Lipids in wild-type mouse CD4+ T cells activated without polarizing cytokines (C8 positive mode)

Naive CD4+ T cells from wild-type C57BL/6 mice were activated for three days with plate-bound anti-CD3 and anti-CD28 antibodies and no added cytokines (Th0). Lipids were extracted in isopropanol and profiled by C8 reversed-phase chromatography with positive-mode mass spectrometry.

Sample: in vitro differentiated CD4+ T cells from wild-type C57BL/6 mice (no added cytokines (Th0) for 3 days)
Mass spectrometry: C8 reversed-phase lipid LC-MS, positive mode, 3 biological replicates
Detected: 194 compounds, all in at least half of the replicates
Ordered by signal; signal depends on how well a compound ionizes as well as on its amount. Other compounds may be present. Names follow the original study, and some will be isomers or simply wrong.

rank	name
1	PC 34:2
2	PC 34:1
3	PC 36:3
4	PC 32:1
5	PC 36:2
6	PC 36:1
7	PC 32:0
8	PC 30:0
9	PC P-36:3 or PC O-36:4
10	PC P-34:0 or PC O-34:1
11	PC P-36:2 or PC O-36:3
12	PC 34:0
13	PC 36:4
14	PC 38:6
15	PC 30:1
16	PS 36:1
17	PC 40:6
18	PC 38:4
19	PC P-36:0 or PC O-36:1
20	SM 18:1;O2/16:0
21	PC 38:3
22	PC 36:0
23	PC 38:2
24	PC P-36:1 or PC O-36:2
25	LPE 20:0
26	PC 32:2
27	DG 32:0
28	DG 34:1
29	PE 38:2
30	PC P-38:5 or PC O-38:6
31	PE 38:4
32	PC 40:9
33	PS 34:1
34	PE 34:0
35	Palmitoylethanolamide
36	DG 34:0
37	PE 40:6
38	DG 36:4
39	PC P-38:3 or PC O-38:4
40	PE P-36:4 or PE O-36:5
41	PE P-38:6 or PE O-38:7
42	PE 36:1
43	DG 36:1
44	PE P-38:5 or PE O-38:6
45	Cer 18:1;O2/24:0
46	PC 34:3
47	SM 18:1;O2/24:1
48	SM 18:1;O2/24:0
49	PI 34:0
50	PE 36:0
51	PS 36:2
52	TG 50:1
53	Sphingosine
54	TG 48:0
55	TG 50:0
56	PE 36:2
57	DG 32:1
58	DG 30:0
59	DG 36:2
60	PC P-34:1 or PC O-34:2
61	PC P-34:3 or PC O-34:4
62	TG 52:1
63	PE P-38:4 or PE O-38:5
64	DG 38:4
65	PE P-40:6 or PE O-40:7
66	PE 38:6
67	TG 52:2
68	PE 36:4
69	PE P-34:1 or PE O-34:2
70	LPC 18:0
71	PE 32:0
72	Cer 18:1;O2/16:0
73	LPC 16:0
74	TG 48:1
75	PC P-36:4 or PC O-36:5
76	DG 34:2
77	PC 34:4
78	TG 46:0
79	TG 52:0
80	TG 50:2
81	Cer 18:1;O2/24:1
82	PS 40:6
83	TG 45:2
84	PE 34:2
85	DG 36:0
86	SM 18:1;O2/22:0
87	TG 54:2
88	TG 54:3
89	PE P-36:1 or PE O-36:2
90	PE 32:1
91	SM 18:1;O2/16:1
92	Cer 18:1;O2/22:0
93	TG 54:1
94	PE 36:3
95	PC P-38:6 or PC O-38:7
96	TG 52:3
97	PI 38:4
98	SM 18:1;O2/18:0
99	PE P-36:3 or PE O-36:4
100	CE 18:1
101	MG 18:0
102	DG 36:3
103	TG 54:4
104	TG 42:0
105	Coenzyme Q9
106	TG 46:1
107	SM 18:1;O2/14:0
108	PC P-40:6 or PC O-40:7
109	LPC 18:1
110	TG 54:5
111	PI 32:1
112	PE P-36:2 or PE O-36:3
113	PS 32:0
114	Cholesterol
115	PC P-34:2 or PC O-34:3
116	TG 48:2
117	PE 38:5
118	DG 38:5
119	CE 20:4
120	TG 44:0
121	TG 56:5
122	CE 18:2
123	TG 49:1
124	TG 47:0
125	TG 50:3
126	PE P-34:2 or PE O-34:3
127	TG 49:0
128	TG 51:1
129	CE 16:0
130	TG 56:4
131	CE 16:1
132	TG 56:1
133	TG 51:0
134	TG 52:4
135	TG 56:3
136	PE P-36:0 or PE O-36:1
137	PI 36:2
138	SM 18:1;O2/20:0
139	TG 47:1
140	DG 32:2
141	TG 56:2
142	TG 54:6
143	TG 56:6
144	LPC 24:0
145	Coenzyme Q10
146	TG 51:2
147	TG 45:0
148	SM 18:1;O2/22:1
149	TG 56:7
150	LPE 18:0
151	SM 18:1;O2/18:1
152	PC P-34:4 or PC O-34:5
153	TG 49:2
154	PI 36:4
155	TG 53:2
156	PI 34:1
157	PC 36:4;O
158	LPC 14:0
159	LPC 20:0
160	PC 40:10
161	LPC 16:1
162	CE 22:6
163	TG 44:1
164	MG 14:1
165	MG 16:1
166	TG 46:2
167	CE 18:0
168	LPC P-16:0 or LPC O-16:1
169	LPC P-18:0 or LPC O-18:1
170	CE 14:0
171	TG 47:2
172	TG 45:1
173	TG 52:5
174	TG 58:7
175	DG 34:3
176	LPC 20:1
177	LPE 22:0
178	LPE 16:0
179	CE 20:3
180	CE 20:5
181	MG 20:4
182	TG 53:3
183	LPC 22:5
184	TG 54:7
185	TG 43:0
186	CE 18:3
187	TG 52:6
188	PC 34:2;O
189	LPE 18:1
190	Lanosterol
191	LPC 20:4
192	TG 50:4
193	LPC 22:6
194	TG 48:3

Phosphatidylcholines, led by PC 34:2 and PC 34:1, dominate the positive-mode signal, with ether-linked PCs, sphingomyelin and phosphatidylserine next. Coenzyme Q9, the main ubiquinone form in mice, is detected above coenzyme Q10. Phosphatidylcholines ionize especially well in this mode, which inflates their ranking relative to other classes.